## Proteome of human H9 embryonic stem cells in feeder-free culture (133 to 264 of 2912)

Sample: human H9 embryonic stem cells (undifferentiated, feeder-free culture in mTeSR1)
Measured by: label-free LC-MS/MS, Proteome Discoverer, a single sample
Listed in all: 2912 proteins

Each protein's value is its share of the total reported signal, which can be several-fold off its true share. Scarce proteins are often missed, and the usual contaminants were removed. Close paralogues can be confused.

{"rank": 133, "gene name": "RPL12", "protein name": "Large ribosomal subunit protein uL11", "amount (%)": 0.12}
{"rank": 134, "gene name": "RPL27A", "protein name": "Large ribosomal subunit protein uL15", "amount (%)": 0.12}
{"rank": 135, "gene name": "VCP", "protein name": "Transitional endoplasmic reticulum ATPase", "amount (%)": 0.12}
{"rank": 136, "gene name": "RPS9", "protein name": "Small ribosomal subunit protein uS4", "amount (%)": 0.12}
{"rank": 137, "gene name": "RAN", "protein name": "GTP-binding nuclear protein Ran", "amount (%)": 0.12}
{"rank": 138, "gene name": "RPS3A", "protein name": "Small ribosomal subunit protein eS1", "amount (%)": 0.12}
{"rank": 139, "gene name": "HNRNPA0", "protein name": "Heterogeneous nuclear ribonucleoprotein A0", "amount (%)": 0.12}
{"rank": 140, "gene name": "HSP90AA1", "protein name": "Heat shock protein HSP 90-alpha", "amount (%)": 0.12}
{"rank": 141, "gene name": "PABPC1", "protein name": "Polyadenylate-binding protein 1", "amount (%)": 0.12}
{"rank": 142, "gene name": "RPL13A", "protein name": "Large ribosomal subunit protein uL13", "amount (%)": 0.11}
{"rank": 143, "gene name": "HNRNPH3", "protein name": "Heterogeneous nuclear ribonucleoprotein H3", "amount (%)": 0.11}
{"rank": 144, "gene name": "XRCC5", "protein name": "X-ray repair cross-complementing protein 5", "amount (%)": 0.11}
{"rank": 145, "gene name": "ACTA1", "protein name": "Actin, alpha skeletal muscle", "amount (%)": 0.11}
{"rank": 146, "gene name": "COX5A", "protein name": "Cytochrome c oxidase subunit 5A, mitochondrial", "amount (%)": 0.11}
{"rank": 147, "gene name": "VDAC1", "protein name": "Non-selective voltage-gated ion channel VDAC1", "amount (%)": 0.11}
{"rank": 148, "gene name": "UGP2", "protein name": "UTP--glucose-1-phosphate uridylyltransferase", "amount (%)": 0.11}
{"rank": 149, "gene name": "MYH10", "protein name": "Myosin-10", "amount (%)": 0.11}
{"rank": 150, "gene name": "KPNB1", "protein name": "Importin subunit beta-1", "amount (%)": 0.11}
{"rank": 151, "gene name": "RACK1", "protein name": "Small ribosomal subunit protein RACK1", "amount (%)": 0.11}
{"rank": 152, "gene name": "RPL29", "protein name": "Large ribosomal subunit protein eL29", "amount (%)": 0.11}
{"rank": 153, "gene name": "RPL21", "protein name": "Large ribosomal subunit protein eL21", "amount (%)": 0.11}
{"rank": 154, "gene name": "ELAVL1", "protein name": "ELAV-like protein 1", "amount (%)": 0.11}
{"rank": 155, "gene name": "PCBP1", "protein name": "Poly(rC)-binding protein 1", "amount (%)": 0.1}
{"rank": 156, "gene name": "RPL31", "protein name": "Large ribosomal subunit protein eL31", "amount (%)": 0.1}
{"rank": 157, "gene name": "ALYREF", "protein name": "THO complex subunit 4", "amount (%)": 0.1}
{"rank": 158, "gene name": "TRAP1", "protein name": "Heat shock protein 75 kDa, mitochondrial", "amount (%)": 0.1}
{"rank": 159, "gene name": "PGK1", "protein name": "Phosphoglycerate kinase 1", "amount (%)": 0.1}
{"rank": 160, "gene name": "VCL", "protein name": "Vinculin", "amount (%)": 0.099}
{"rank": 161, "gene name": "ALDH18A1", "protein name": "Delta-1-pyrroline-5-carboxylate synthase", "amount (%)": 0.098}
{"rank": 162, "gene name": "KPNA2", "protein name": "Importin subunit alpha-1", "amount (%)": 0.098}
{"rank": 163, "gene name": "TPI1", "protein name": "Triosephosphate isomerase", "amount (%)": 0.098}
{"rank": 164, "gene name": "FUS", "protein name": "RNA-binding protein FUS", "amount (%)": 0.097}
{"rank": 165, "gene name": "PRDX4", "protein name": "Peroxiredoxin-4", "amount (%)": 0.097}
{"rank": 166, "gene name": "RPS8", "protein name": "Small ribosomal subunit protein eS8", "amount (%)": 0.097}
{"rank": 167, "gene name": "PRPF19", "protein name": "Pre-mRNA-processing factor 19", "amount (%)": 0.096}
{"rank": 168, "gene name": "COX5B", "protein name": "Cytochrome c oxidase subunit 5B, mitochondrial", "amount (%)": 0.095}
{"rank": 169, "gene name": "L1TD1", "protein name": "LINE-1 type transposase domain-containing protein 1", "amount (%)": 0.095}
{"rank": 170, "gene name": "ILF2", "protein name": "Interleukin enhancer-binding factor 2", "amount (%)": 0.094}
{"rank": 171, "gene name": "SND1", "protein name": "Staphylococcal nuclease domain-containing protein 1", "amount (%)": 0.094}
{"rank": 172, "gene name": "SNRPD3", "protein name": "Small nuclear ribonucleoprotein Sm D3", "amount (%)": 0.094}
{"rank": 173, "gene name": "PHGDH", "protein name": "D-3-phosphoglycerate dehydrogenase", "amount (%)": 0.093}
{"rank": 174, "gene name": "PRKCSH", "protein name": "Glucosidase 2 subunit beta", "amount (%)": 0.093}
{"rank": 175, "gene name": "DNMT3B", "protein name": "DNA (cytosine-5)-methyltransferase 3B", "amount (%)": 0.092}
{"rank": 176, "gene name": "RPS3", "protein name": "Small ribosomal subunit protein uS3", "amount (%)": 0.092}
{"rank": 177, "gene name": "RPS6", "protein name": "Small ribosomal subunit protein eS6", "amount (%)": 0.092}
{"rank": 178, "gene name": "PGAM1", "protein name": "Phosphoglycerate mutase 1", "amount (%)": 0.091}
{"rank": 179, "gene name": "RCC2", "protein name": "Protein RCC2", "amount (%)": 0.091}
{"rank": 180, "gene name": "RPS20", "protein name": "Small ribosomal subunit protein uS10", "amount (%)": 0.09}
{"rank": 181, "gene name": "CCT6A", "protein name": "T-complex protein 1 subunit zeta", "amount (%)": 0.09}
{"rank": 182, "gene name": "HMGB1", "protein name": "High mobility group protein B1", "amount (%)": 0.09}
{"rank": 183, "gene name": "SLC25A3", "protein name": "Solute carrier family 25 member 3", "amount (%)": 0.089}
{"rank": 184, "gene name": "GTF2I", "protein name": "General transcription factor II-I", "amount (%)": 0.089}
{"rank": 185, "gene name": "RALY", "protein name": "RNA-binding protein Raly", "amount (%)": 0.088}
{"rank": 186, "gene name": "DPYSL2", "protein name": "Dihydropyrimidinase-related protein 2", "amount (%)": 0.088}
{"rank": 187, "gene name": "RPS13", "protein name": "Small ribosomal subunit protein uS15", "amount (%)": 0.087}
{"rank": 188, "gene name": "VIM", "protein name": "Vimentin", "amount (%)": 0.086}
{"rank": 189, "gene name": "RPL14", "protein name": "Large ribosomal subunit protein eL14", "amount (%)": 0.086}
{"rank": 190, "gene name": "KRT19", "protein name": "Keratin, type I cytoskeletal 19", "amount (%)": 0.086}
{"rank": 191, "gene name": "ACTN1", "protein name": "Alpha-actinin-1", "amount (%)": 0.085}
{"rank": 192, "gene name": "RPL24", "protein name": "Large ribosomal subunit protein eL24", "amount (%)": 0.085}
{"rank": 193, "gene name": "CCT8", "protein name": "T-complex protein 1 subunit theta", "amount (%)": 0.085}
{"rank": 194, "gene name": "APOE", "protein name": "Apolipoprotein E", "amount (%)": 0.084}
{"rank": 195, "gene name": "SF3B2", "protein name": "Splicing factor 3B subunit 2", "amount (%)": 0.084}
{"rank": 196, "gene name": "YWHAE", "protein name": "14-3-3 protein epsilon", "amount (%)": 0.084}
{"rank": 197, "gene name": "G3BP1", "protein name": "Ras GTPase-activating protein-binding protein 1", "amount (%)": 0.084}
{"rank": 198, "gene name": "FLNB", "protein name": "Filamin-B", "amount (%)": 0.084}
{"rank": 199, "gene name": "RPL10A", "protein name": "Large ribosomal subunit protein uL1", "amount (%)": 0.083}
{"rank": 200, "gene name": "EEF1G", "protein name": "Elongation factor 1-gamma", "amount (%)": 0.083}
{"rank": 201, "gene name": "LMNB2", "protein name": "Lamin-B2", "amount (%)": 0.083}
{"rank": 202, "gene name": "TPM4", "protein name": "Tropomyosin alpha-4 chain", "amount (%)": 0.083}
{"rank": 203, "gene name": "MCM7", "protein name": "DNA replication licensing factor MCM7", "amount (%)": 0.082}
{"rank": 204, "gene name": "SF3B3", "protein name": "Splicing factor 3B subunit 3", "amount (%)": 0.082}
{"rank": 205, "gene name": "UBA1", "protein name": "Ubiquitin-like modifier-activating enzyme 1", "amount (%)": 0.081}
{"rank": 206, "gene name": "DPYSL3", "protein name": "Dihydropyrimidinase-related protein 3", "amount (%)": 0.081}
{"rank": 207, "gene name": "RPS7", "protein name": "Small ribosomal subunit protein eS7", "amount (%)": 0.081}
{"rank": 208, "gene name": "RPS18", "protein name": "Small ribosomal subunit protein uS13", "amount (%)": 0.081}
{"rank": 209, "gene name": "RPL17", "protein name": "Large ribosomal subunit protein uL22", "amount (%)": 0.08}
{"rank": 210, "gene name": "RPL15", "protein name": "Large ribosomal subunit protein eL15", "amount (%)": 0.08}
{"rank": 211, "gene name": "CKAP4", "protein name": "Cytoskeleton-associated protein 4", "amount (%)": 0.08}
{"rank": 212, "gene name": "RPL19", "protein name": "Large ribosomal subunit protein eL19", "amount (%)": 0.077}
{"rank": 213, "gene name": "GSTP1", "protein name": "Glutathione S-transferase P", "amount (%)": 0.076}
{"rank": 214, "gene name": "UQCRC2", "protein name": "Cytochrome b-c1 complex subunit 2, mitochondrial", "amount (%)": 0.076}
{"rank": 215, "gene name": "EEF1D", "protein name": "Elongation factor 1-delta", "amount (%)": 0.075}
{"rank": 216, "gene name": "NASP", "protein name": "Nuclear autoantigenic sperm protein", "amount (%)": 0.074}
{"rank": 217, "gene name": "HK1", "protein name": "Hexokinase-1", "amount (%)": 0.074}
{"rank": 218, "gene name": "LIN28A", "protein name": "Protein lin-28 homolog A", "amount (%)": 0.074}
{"rank": 219, "gene name": "CYCS", "protein name": "Cytochrome c", "amount (%)": 0.074}
{"rank": 220, "gene name": "CCT2", "protein name": "T-complex protein 1 subunit beta", "amount (%)": 0.073}
{"rank": 221, "gene name": "NOP56", "protein name": "Nucleolar protein 56", "amount (%)": 0.072}
{"rank": 222, "gene name": "CCT3", "protein name": "T-complex protein 1 subunit gamma", "amount (%)": 0.072}
{"rank": 223, "gene name": "DDOST", "protein name": "Dolichyl-diphosphooligosaccharide--protein glycosyltransferase 48 kDa subunit", "amount (%)": 0.071}
{"rank": 224, "gene name": "SNRNP200", "protein name": "U5 small nuclear ribonucleoprotein 200 kDa helicase", "amount (%)": 0.071}
{"rank": 225, "gene name": "RPL23A", "protein name": "Large ribosomal subunit protein uL23", "amount (%)": 0.071}
{"rank": 226, "gene name": "DHX15", "protein name": "ATP-dependent RNA helicase DHX15", "amount (%)": 0.069}
{"rank": 227, "gene name": "RPL11", "protein name": "Large ribosomal subunit protein uL5", "amount (%)": 0.069}
{"rank": 228, "gene name": "SARNP", "protein name": "SAP domain-containing ribonucleoprotein", "amount (%)": 0.069}
{"rank": 229, "gene name": "SNRPB", "protein name": "Small nuclear ribonucleoprotein-associated proteins B and B'", "amount (%)": 0.069}
{"rank": 230, "gene name": "RPL22", "protein name": "Large ribosomal subunit protein eL22", "amount (%)": 0.069}
{"rank": 231, "gene name": "RPL35", "protein name": "Large ribosomal subunit protein uL29", "amount (%)": 0.068}
{"rank": 232, "gene name": "HSPA1A", "protein name": "Heat shock 70 kDa protein 1A", "amount (%)": 0.068}
{"rank": 233, "gene name": "SF3B1", "protein name": "Splicing factor 3B subunit 1", "amount (%)": 0.068}
{"rank": 234, "gene name": "NUMA1", "protein name": "Nuclear mitotic apparatus protein 1", "amount (%)": 0.067}
{"rank": 235, "gene name": "TMPO", "protein name": "Lamina-associated polypeptide 2, isoform alpha", "amount (%)": 0.067}
{"rank": 236, "gene name": "RPL10", "protein name": "Large ribosomal subunit protein uL16", "amount (%)": 0.067}
{"rank": 237, "gene name": "SRRM2", "protein name": "Serine/arginine repetitive matrix protein 2", "amount (%)": 0.067}
{"rank": 238, "gene name": "RPS10", "protein name": "Small ribosomal subunit protein eS10", "amount (%)": 0.066}
{"rank": 239, "gene name": "RRBP1", "protein name": "Ribosome-binding protein 1", "amount (%)": 0.065}
{"rank": 240, "gene name": "YWHAQ", "protein name": "14-3-3 protein theta", "amount (%)": 0.065}
{"rank": 241, "gene name": "RAB11B", "protein name": "Ras-related protein Rab-11B", "amount (%)": 0.065}
{"rank": 242, "gene name": "COX4I1", "protein name": "Cytochrome c oxidase subunit 4 isoform 1, mitochondrial", "amount (%)": 0.065}
{"rank": 243, "gene name": "TCP1", "protein name": "T-complex protein 1 subunit alpha", "amount (%)": 0.065}
{"rank": 244, "gene name": "SMARCA5", "protein name": "SWI/SNF-related matrix-associated actin-dependent regulator of chromatin subfamily A member 5", "amount (%)": 0.065}
{"rank": 245, "gene name": "EZR", "protein name": "Ezrin", "amount (%)": 0.064}
{"rank": 246, "gene name": "NOP2", "protein name": "28S rRNA (cytosine(4447)-C(5))-methyltransferase", "amount (%)": 0.061}
{"rank": 247, "gene name": "RPS12", "protein name": "Small ribosomal subunit protein eS12", "amount (%)": 0.061}
{"rank": 248, "gene name": "RSL1D1", "protein name": "Ribosomal L1 domain-containing protein 1", "amount (%)": 0.061}
{"rank": 249, "gene name": "PODXL", "protein name": "Podocalyxin", "amount (%)": 0.061}
{"rank": 250, "gene name": "SLIRP", "protein name": "SRA stem-loop-interacting RNA-binding protein, mitochondrial", "amount (%)": 0.061}
{"rank": 251, "gene name": "SLC3A2", "protein name": "Amino acid transporter heavy chain SLC3A2", "amount (%)": 0.06}
{"rank": 252, "gene name": "RPL23", "protein name": "Large ribosomal subunit protein uL14", "amount (%)": 0.06}
{"rank": 253, "gene name": "HADHA", "protein name": "Trifunctional enzyme subunit alpha, mitochondrial", "amount (%)": 0.06}
{"rank": 254, "gene name": "PCNA", "protein name": "Proliferating cell nuclear antigen", "amount (%)": 0.06}
{"rank": 255, "gene name": "IMMT", "protein name": "MICOS complex subunit MIC60", "amount (%)": 0.059}
{"rank": 256, "gene name": "SAFB", "protein name": "Scaffold attachment factor B1", "amount (%)": 0.059}
{"rank": 257, "gene name": "UQCRC1", "protein name": "Cytochrome b-c1 complex subunit 1, mitochondrial", "amount (%)": 0.059}
{"rank": 258, "gene name": "CFL1", "protein name": "Cofilin-1", "amount (%)": 0.059}
{"rank": 259, "gene name": "MACROH2A1", "protein name": "Core histone macro-H2A.1", "amount (%)": 0.059}
{"rank": 260, "gene name": "SUMO1", "protein name": "Small ubiquitin-related modifier 1", "amount (%)": 0.058}
{"rank": 261, "gene name": "YBX1", "protein name": "Y-box-binding protein 1", "amount (%)": 0.058}
{"rank": 262, "gene name": "SRSF6", "protein name": "Serine/arginine-rich splicing factor 6", "amount (%)": 0.058}
{"rank": 263, "gene name": "CCT7", "protein name": "T-complex protein 1 subunit eta", "amount (%)": 0.058}
{"rank": 264, "gene name": "IGF2BP3", "protein name": "Insulin-like growth factor 2 mRNA-binding protein 3", "amount (%)": 0.058}